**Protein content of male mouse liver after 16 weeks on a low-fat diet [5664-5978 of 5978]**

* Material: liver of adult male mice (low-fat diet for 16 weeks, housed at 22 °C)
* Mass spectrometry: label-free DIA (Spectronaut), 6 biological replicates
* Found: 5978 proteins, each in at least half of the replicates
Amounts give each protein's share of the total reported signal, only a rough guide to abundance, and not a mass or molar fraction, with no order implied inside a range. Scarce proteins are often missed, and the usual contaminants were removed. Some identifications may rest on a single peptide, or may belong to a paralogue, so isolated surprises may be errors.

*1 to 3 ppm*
* Herc2
* Klf3
* Mphosph10
* Nt5c3b
* Pgm5
* Rbck1
* Rbms2
* Sec11c
* Slc12a4
* Steep1
* Tnfaip8l1
* Tpst1
* Tubgcp3
* Wdr74
* Znf592
* Zswim8

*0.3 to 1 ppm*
* Aar2
* Abca2
* Adat1
* Adprm
* Akt1
* Alg13
* Alg6
* Als2cl
* Anapc2
* Anapc4
* Anapc7
* Angptl4
* Ankrd44
* Anxa13
* Apof
* Arhgap18
* Arhgap25
* Arhgap26
* Arhgef16
* Asah2
* Atf7ip
* Atp6ap1
* Bacc1
* Banp
* Bloc1s6
* Bod1l
* Borcs8
* Brat1
* Brd7
* Cactin
* Cacul1
* Ccnt1
* Ccpg1
* Cd14
* Cd180
* Cdk12
* Cebpe
* Cebpz
* Cetn3
* Chchd5
* Chd1
* Chd8
* Chmp6
* Cldn12
* Clk3
* Cmtr2
* Cnn1
* Col12a1
* Colec11
* Cop1
* Ctdspl2
* Cxxc1
* D2hgdh
* Dab2ip
* Dbn1
* Ddx20
* Ddx51
* Ddx52
* Dennd2b
* Dennd5a
* Derpc
* Dgkz
* Dhx57
* Dimt1
* Dis3l
* Dnajb14
* Dnajc9
* Dnmbp
* Dock4
* Dock6
* Dock9
* Dolk
* Dph1
* Dus1l
* Dusp12
* Ecd
* Edem2
* Eef2k
* Ehmt1
* Elavl2/Elavl4
* Elmo2
* Elovl6
* Eogt
* Epb41l4b
* Epn2
* Erbb3
* Erg
* Esf1
* F8a1
* Fam185a
* Fgd6
* Fig4
* Fmnl1
* Foxk1
* Frmd4b
* Gab1
* Ggh
* Ghr
* Gimap8
* Gle1
* Gnl3l
* Gpc6
* Gpihbp1
* Gpr39
* Grcc10
* Grtp1
* Hat1
* Hdac3
* Icmt
* Ifi27l2b
* Iglc2
* Ints12
* Ints14
* Irak1
* Irf5
* Isg20l2
* Itga6
* Itpk1
* Kat7
* Kat8
* Kdm3b
* Kif3a
* Klhl22
* Klhl9
* Lmcd1
* Lrrc41
* Maco1
* Map2k7
* Mapda
* Maz
* Mcm2
* Mcm3
* Med25
* Megf6
* Mitf
* Mphosph6
* Mphosph8
* Mta1
* Mtfmt
* Mto1
* Myo10
* Myo1f
* Myo1g
* Myo7a
* Nab1
* Nagpa
* Nbn
* Nckap1l
* Nectin3
* Nf2
* Nfkbia
* Nkap
* Nkiras2
* Nnt
* Nol11
* Nop53
* Nop9
* Notch2
* Nrde2
* Nrn1
* Nrp1
* Nsd2
* Nsun4
* Nudt16l1
* Nudt18
* Nup42
* Ocln
* Osbpl2
* Pde4dip
* Pdgfrb
* Pgcka1
* Phgdh
* Pias2
* Plcl2
* Plekhg3
* Pnpla6
* Poglut2
* Polrmt
* Pomt1
* Ppp1r12b
* Ppp1r14b
* Prg4
* Prkcb
* Prkg1
* Proser2
* Ptp4a1
* Uncharacterized protein KIAA1143 homolog (Q8K039)
* R3hdm4
* Rab27a
* Rab3a
* Rabepk
* Rbis
* Rfx1
* Rhag
* Rictor
* Riox1
* Rnf135
* Rps6kb1
* Rreb1
* Rrp1b
* Rrp7a
* Rsrp1
* Sema4a
* Sema4b
* Setd1a
* Sfr1
* Shb
* Sike1
* Sipa1l1
* Slc15a4
* Slc30a6
* Slc9a1
* Slx9
* Smc1b
* Smg6
* Smim8
* Snx33
* Sp1
* Stard13
* Stx2
* Syf2
* Taf5l
* Taf6
* Taf8
* Tanc1
* Tbp
* Tiam2
* Tmem143
* Tmem165
* Tmem201
* Tmem259
* Tmem260
* Traf6
* Trim65
* Trip6
* Trmt11
* Ttc7b
* Uaca
* Ulk3
* Urb1
* Uri1
* Usp25
* Usp30
* Usp38
* Utp25
* Utp6
* Vps37a
* Vps50
* Vps54
* Vrk2
* Vti1a
* Wdr59
* Wdr6
* Wdr70
* Wwc1
* Wwox
* Xylt2
* Znf281
* Znf512
* Znf593

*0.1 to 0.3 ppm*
* Ablim2
* Arhgap21
* Enpp6
* Fez2
* Khnyn
* Kri1
* Mapk8
* Mbd1
* Mcl1
* Med14
* Mef2d
* Mettl3
* Mmrn2
* Morc3
* Mrc2
* Ncoa2
* Ppp4r3b
* Rnf128
* Rpp38
* S100a1
* Slc39a4
* Smg1
* Srfbp1
* Tmem245
* Trim26
* Usp3
* Utp11
* Utp23
* Zbtb7a
* Znf830

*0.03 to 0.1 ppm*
* Kat2b
* Map2k5
* Med1
* Phf10
* Ppp1r9b
* Snx21
* Terf2ip

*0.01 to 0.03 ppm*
* Dyrk1a

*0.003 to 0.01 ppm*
* Mdc1